Homo sapiens TRBV20-1 T cell receptor beta variable 20-1 [A0A075B6N2]

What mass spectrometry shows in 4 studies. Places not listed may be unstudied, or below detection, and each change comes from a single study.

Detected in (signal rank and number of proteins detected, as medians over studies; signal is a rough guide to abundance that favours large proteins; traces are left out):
MOLT-4 cells: no. 2200 of 5600 (2 studies, 1800 to 2600)
CD4+ T cells: no. 5100 of 7700 (1 study)

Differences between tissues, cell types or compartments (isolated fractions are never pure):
Homo sapiens CD4+ T cells | membrane/organelle fraction vs cytosol, resting cells | 4× higher (n=3)